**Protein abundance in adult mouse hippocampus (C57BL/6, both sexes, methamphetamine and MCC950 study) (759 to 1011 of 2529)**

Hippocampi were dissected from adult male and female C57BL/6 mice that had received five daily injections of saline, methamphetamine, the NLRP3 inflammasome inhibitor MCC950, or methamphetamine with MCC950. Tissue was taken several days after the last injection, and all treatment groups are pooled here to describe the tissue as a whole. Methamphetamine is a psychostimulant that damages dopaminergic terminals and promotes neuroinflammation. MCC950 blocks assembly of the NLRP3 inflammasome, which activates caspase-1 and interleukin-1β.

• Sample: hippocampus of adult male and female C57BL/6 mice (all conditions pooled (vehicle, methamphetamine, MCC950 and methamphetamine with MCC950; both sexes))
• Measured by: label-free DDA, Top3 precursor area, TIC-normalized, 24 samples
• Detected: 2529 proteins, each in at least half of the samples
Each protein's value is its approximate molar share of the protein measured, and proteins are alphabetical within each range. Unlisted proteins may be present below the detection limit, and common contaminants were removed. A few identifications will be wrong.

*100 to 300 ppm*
3-ketoacyl-CoA thiolase, mitochondrial (Acaa2); Acetyl-CoA acetyltransferase, cytosolic (Acat2); Alpha-actinin-4 (Actn4); Actin-related protein 3B (Actr3b); Adenosine kinase (Adk); Arf-GAP with GTPase, ANK repeat and PH domain-containing protein 2 (Agap2); Arf-GAP with GTPase, ANK repeat and PH domain-containing protein 3 (Agap3); Acylglycerol kinase, mitochondrial (Agk); Apoptosis-inducing factor 1, mitochondrial (Aifm1); A-kinase anchor protein 5 (Akap5); CD166 antigen (Alcam); Ankyrin-3 (Ank3); AP-1 complex subunit gamma-1 (Ap1g1); AP-1 complex subunit mu-1 (Ap1m1); AP-3 complex subunit mu-2 (Ap3m2); MICOS complex subunit Mic26 (Apoo); Amyloid-beta precursor protein (App); Rho GTPase-activating protein 1 (Arhgap1); ADP-ribosylation factor-like protein 8B (Arl8b).
Armadillo repeat-containing protein 1 (Armc1); V-type proton ATPase subunit F (Atp6v1f); Protein BRICK1 (Brk1); Calcium-binding protein 39 (Cab39); Voltage-dependent calcium channel gamma-8 subunit (Cacng8); Cell adhesion molecule 4 (Cadm4); Calcium/calmodulin-dependent protein kinase type II subunit delta (Camk2d); Calcium/calmodulin-dependent protein kinase type II subunit gamma (Camk2g); Calpain small subunit 1 (Capns1); Leukocyte surface antigen CD47 (Cd47); Phosphatidate cytidylyltransferase 2 (Cds2); Cofilin-2 (Cfl2); MICOS complex subunit Mic25 (Chchd6); Cytoskeleton-associated protein 5 (Ckap5); Claudin-11 (Cldn11); CAP-Gly domain-containing linker protein 2 (Clip2); Clusterin (Clu); Clavesin-1 (Clvs1); UMP-CMP kinase (Cmpk1).
Coatomer subunit alpha (Copa); Coronin-2B (Coro2b); Adapter molecule crk (Crk); Cold shock domain-containing protein E1 (Csde1); Casein kinase II subunit alpha (Csnk2a1); Chondroitin sulfate proteoglycan 5 (Cspg5); Cullin-3 (Cul3); NADH-cytochrome b5 reductase 3 (Cyb5r3); Cytoplasmic FMR1-interacting protein 1 (Cyfip1); DNA damage-binding protein 1 (Ddb1); D-dopachrome decarboxylase (Ddt); ATP-dependent RNA helicase DDX1 (Ddx1); Spliceosome RNA helicase Ddx39b (Ddx39b); ATP-dependent RNA helicase DDX3X (Ddx3x); Disks large homolog 4 (Dlg4); Dematin (Dmtn); Dynamin-3 (Dnm3); Aspartyl aminopeptidase (Dnpep); Dedicator of cytokinesis protein 4 (Dock4).
Early endosome antigen 1 (Eea1); Elongation factor 1-delta (Eef1d); ELAV-like protein 1 (Elavl1); Elongin-B (Elob); Elongin-C (Eloc); Elongator complex protein 3 (Elp3); Alpha-endosulfine (Ensa); Ephrin type-A receptor 4 (Epha4); S-formylglutathione hydrolase (Esd); Protein FAM136A (Fam136a); Phenylalanine--tRNA ligase beta subunit (Farsb); F-box/LRR-repeat protein 16 (Fbxl16); Farnesyl pyrophosphate synthase (Fdps); Peptidyl-prolyl cis-trans isomerase FKBP4 (Fkbp4); RNA-binding protein FUS (Fus); Gamma-aminobutyric acid receptor-associated protein-like 2 (Gabarapl2); Gamma-aminobutyric acid type B receptor subunit 1 (Gabbr1); Gamma-aminobutyric acid receptor subunit alpha-1 (Gabra1); Gamma-aminobutyric acid receptor subunit beta-2 (Gabrb2).
Neutral alpha-glucosidase AB (Ganab); Ganglioside-induced differentiation-associated protein 1 (Gdap1); Ganglioside-induced differentiation-associated protein 1-like 1 (Gdap1l1); Guanine nucleotide-binding protein subunit beta-5 (Gnb5); Guanine nucleotide-binding protein G(I)/G(S)/G(O) subunit gamma-12 (Gng12); Guanine nucleotide-binding protein G(I)/G(S)/G(O) subunit gamma-5 (Gng5); Metabotropic glycine receptor (Gpr158); G-protein coupled receptor 37-like 1 (Gpr37l1); COP9 signalosome complex subunit 1 (Gps1); Phospholipid hydroperoxide glutathione peroxidase GPX4 (Gpx4); Growth factor receptor-bound protein 2 (Grb2); Glutamate receptor ionotropic, NMDA 1 (Grin1); Metabotropic glutamate receptor 2 (Grm2); Hydroxyacylglutathione hydrolase, mitochondrial (Hagh); Histidine--tRNA ligase, cytoplasmic (Hars1); Hepatoma-derived growth factor (Hdgf); Haloacid dehalogenase-like hydrolase domain-containing protein 2 (Hdhd2); Heme-binding protein 1 (Hebp1); Hepatic and glial cell adhesion molecule (Hepacam).
Hepatocyte growth factor-regulated tyrosine kinase substrate (Hgs); 3-hydroxyisobutyryl-CoA hydrolase, mitochondrial (Hibch); Heterogeneous nuclear ribonucleoproteins C1/C2 (Hnrnpc); Heterochromatin protein 1-binding protein 3 (Hp1bp3); Hypoxanthine-guanine phosphoribosyltransferase (Hprt1); Hypoxia up-regulated protein 1 (Hyou1); Isoleucine--tRNA ligase, mitochondrial (Iars2); Importin-5 (Ipo5); BTB/POZ domain-containing protein KCTD12 (Kctd12); Far upstream element-binding protein 2 (Khsrp); Uncharacterized protein KIAA0513 (Kiaa0513); Neural cell adhesion molecule L1 (L1cam); Cytosol aminopeptidase (Lap3); Lamin-B2 (Lmnb2); Lon protease homolog, mitochondrial (Lonp1); Prolow-density lipoprotein receptor-related protein 1 (Lrp1); Leukotriene A-4 hydrolase (Lta4h); Microtubule-actin cross-linking factor 1, isoforms 1/2/3/4 (Macf1); MAP kinase-activating death domain protein (Madd).
Microtubule-associated protein RP/EB family member 2 (Mapre2); Calcium uniporter protein, mitochondrial (Mcu); NADP-dependent malic enzyme (Me1); NADP-dependent malic enzyme, mitochondrial (Me3); Misshapen-like kinase 1 (Mink1); Mitochondrial pyruvate carrier 1 (Mpc1); Mitochondrial pyruvate carrier 2 (Mpc2); Cytochrome c oxidase subunit 3 (mt-Co3); Mitochondrial amidoxime reducing component 2 (Mtarc2); Monofunctional C1-tetrahydrofolate synthase, mitochondrial (Mthfd1l); Myosin light polypeptide 6 (Myl6); Asparagine--tRNA ligase, cytoplasmic (Nars1); Neurocalcin-delta (Ncald); NCK-interacting protein with SH3 domain (Nckipsd); Neuronal calcium sensor 1 (Ncs1); NADH dehydrogenase [ubiquinone] 1 alpha subcomplex subunit 3 (Ndufa3); NADH dehydrogenase [ubiquinone] 1 alpha subcomplex subunit 6 (Ndufa6); NADH dehydrogenase [ubiquinone] 1 beta subcomplex subunit 11, mitochondrial (Ndufb11); NADH dehydrogenase [ubiquinone] 1 beta subcomplex subunit 3 (Ndufb3).
NADH dehydrogenase [ubiquinone] 1 beta subcomplex subunit 5, mitochondrial (Ndufb5); NADH dehydrogenase [ubiquinone] 1 beta subcomplex subunit 8, mitochondrial (Ndufb8); NADH dehydrogenase [ubiquinone] iron-sulfur protein 5 (Ndufs5); NADH dehydrogenase [ubiquinone] flavoprotein 3, mitochondrial (Ndufv3); Na(+)/H(+) exchange regulatory cofactor NHE-RF1 (Nherf1); Glycylpeptide N-tetradecanoyltransferase 1 (Nmt1); Non-POU domain-containing octamer-binding protein (Nono); Neurexin-1 (Nrxn1); Nuclear migration protein nudC (Nudc); Protein PALS2 (Pals2); Poly(rC)-binding protein 2 (Pcbp2); Propionyl-CoA carboxylase alpha chain, mitochondrial (Pcca); Propionyl-CoA carboxylase beta chain, mitochondrial (Pccb); ProSAAS (Pcsk1n); Programmed cell death 6-interacting protein (Pdcd6ip); Protein disulfide-isomerase A4 (Pdia4); Astrocytic phosphoprotein PEA-15 (Pea15); PEX5-related protein (Pex5l); 6-phosphogluconate dehydrogenase, decarboxylating (Pgd).
6-phosphogluconolactonase (Pgls); Glycerol-3-phosphate phosphatase (Pgp); Phosphatase and actin regulator 1 (Phactr1); 14 kDa phosphohistidine phosphatase (Phpt1); Pyridoxal phosphate homeostasis protein (Plpbp); Plexin-A4 (Plxna4); NADPH--cytochrome P450 reductase (Por); Protein phosphatase 1E (Ppm1e); Serine/threonine-protein phosphatase 2A catalytic subunit alpha isoform (Ppp2ca); Serine/threonine-protein phosphatase 2A 55 kDa regulatory subunit B alpha isoform (Ppp2r2a); cAMP-dependent protein kinase type I-alpha regulatory subunit (Prkar1a); cAMP-dependent protein kinase type II-alpha regulatory subunit (Prkar2a); Protein kinase C alpha type (Prkca); Major prion protein (Prnp); Proteasome subunit alpha type-2 (Psma2); Proteasome subunit alpha type-4 (Psma4); Proteasome subunit alpha type-5 (Psma5); Proteasome subunit beta type-1 (Psmb1); Proteasome subunit beta type-2 (Psmb2).
Proteasome subunit beta type-4 (Psmb4); Proteasome subunit beta type-5 (Psmb5); Proteasome subunit beta type-7 (Psmb7); 26S proteasome regulatory subunit 4 (Psmc1); 26S proteasome regulatory subunit 6B (Psmc4); 26S proteasome regulatory subunit 8 (Psmc5); 26S proteasome non-ATPase regulatory subunit 1 (Psmd1); 26S proteasome non-ATPase regulatory subunit 11 (Psmd11); 26S proteasome non-ATPase regulatory subunit 13 (Psmd13); Prostaglandin E synthase 3 (Ptges3); Tyrosine-protein phosphatase non-receptor type 11 (Ptpn11); Receptor-type tyrosine-protein phosphatase S (Ptprs); Glycogen phosphorylase, muscle form (Pygm); Ras-related protein Rab-35 (Rab35); UV excision repair protein RAD23 homolog B (Rad23b); Receptor expression-enhancing protein 5 (Reep5); GTP-binding protein Rheb (Rheb); 2-iminobutanoate/2-iminopropanoate deaminase (Rida); Protein rogdi homolog (Rogdi).
Large ribosomal subunit protein uL1 (Rpl10a); Large ribosomal subunit protein uL5 (Rpl11); Large ribosomal subunit protein uL11 (Rpl12); Large ribosomal subunit protein eL13 (Rpl13); Large ribosomal subunit protein eL15 (Rpl15); Large ribosomal subunit protein eL20 (Rpl18a); Large ribosomal subunit protein uL23 (Rpl23a); Large ribosomal subunit protein uL24 (Rpl26); Large ribosomal subunit protein eL31 (Rpl31); Large ribosomal subunit protein eL34 (Rpl34); Large ribosomal subunit protein uL18 (Rpl5); Large ribosomal subunit protein P2 (Rplp2); Small ribosomal subunit protein uS17 (Rps11); Small ribosomal subunit protein uS15 (Rps13); Small ribosomal subunit protein uS9 (Rps16); Small ribosomal subunit protein uS7 (Rps5); Small ribosomal subunit protein eS7 (Rps7); Small ribosomal subunit protein eS8 (Rps8); RuvB-like 2 (Ruvbl2).
Serine--tRNA ligase, cytoplasmic (Sars1); Myotubularin-related protein 5 (Sbf1); Protein SCAI (Scai); Secretory carrier-associated membrane protein 5 (Scamp5); Sodium channel protein type 2 subunit alpha (Scn2a); Sodium channel regulatory subunit beta-2 (Scn2b); Septin-2 (Septin2); SH3 domain-binding glutamic acid-rich-like protein 3 (Sh3bgrl3); Solute carrier family 2, facilitated glucose transporter member 3 (Slc2a3); Sodium-driven chloride bicarbonate exchanger (Slc4a10); Sodium-dependent neutral amino acid transporter SLC6A17 (Slc6a17); Solute carrier family 7 member 14 (Slc7a14); Sodium/calcium exchanger 1 (Slc8a1); Synaptosomal-associated protein 47 (Snap47); Sorcin (Sri); SRSF protein kinase 2 (Srpk2); Serine-threonine kinase receptor-associated protein (Strap); Syntaxin-12 (Stx12); Syntaxin-binding protein 5-like (Stxbp5l).
Protein SGT1 homolog (Sugt1); Heterogeneous nuclear ribonucleoprotein Q (Syncrip); Thimet oligopeptidase (Thop1); Mitochondrial import inner membrane translocase subunit Tim9 (Timm9); Cell cycle control protein 50A (Tmem30a); Tropomyosin alpha-1 chain (Tpm1); Translationally-controlled tumor protein (Tpt1); Tripartite motif-containing protein 2 (Trim2); TSC22 domain family protein 1 (Tsc22d1); Tetratricopeptide repeat protein 7B (Ttc7b); Protein tweety homolog 1 (Ttyh1); NEDD8-conjugating enzyme Ubc12 (Ube2m); Ubiquilin-2 (Ubqln2); UBX domain-containing protein 6 (Ubxn6); General vesicular transport factor p115 (Uso1); Synaptic vesicle membrane protein VAT-1 homolog-like (Vat1l); Vimentin (Vim); Vacuolar protein sorting-associated protein 26B (Vps26b); Vacuolar protein sorting-associated protein 29 (Vps29).
Vacuolar protein sorting-associated protein 45 (Vps45); WW domain-binding protein 2 (Wbp2); WD repeat-containing protein 37 (Wdr37); Wolframin (Wfs1); Xaa-Pro aminopeptidase 1 (Xpnpep1); Exportin-1 (Xpo1).